GTPase Era, mitochondrial (Eral1) in Rattus norvegicus [Q5EBA0]

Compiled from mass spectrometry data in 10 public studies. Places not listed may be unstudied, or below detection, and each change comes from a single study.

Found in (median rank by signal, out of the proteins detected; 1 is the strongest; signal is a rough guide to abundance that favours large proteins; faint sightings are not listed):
• INS-1 832/13 cells: no. 2100 of 3200 (1 study)
• primitive heart tube: no. 3300 of 7100 (1 study)
• atrial cardiomyocytes: no. 2600 of 4400 (1 study)
• heart primordium: no. 3500 of 7200 (1 study)
• R28 cells: no. 2700 of 4200 (1 study)
• lateral septum: no. 2600 of 3800 (1 study)
• kidney tubules: no. 4000 of 5900 (1 study)
• heart: no. 4300 of 6500 (2 studies)
• INS-1E cells: no. 6100 of 10000 (1 study)

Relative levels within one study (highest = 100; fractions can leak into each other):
• fractions of INS-1E cells: membranes 100, whole 35, nucleus 31

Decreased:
• rat INS-1E insulinoma cells | thapsigargin 200 nM (16 h) vs untreated | 1.9-fold (n=2)
• rat INS-1E insulinoma cells | thapsigargin 200 nM (24 h) vs untreated | 2.1-fold (n=2)

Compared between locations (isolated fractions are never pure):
• Rattus norvegicus INS-1E cells | membrane fraction vs total lysate | 2.4-fold higher (n=3)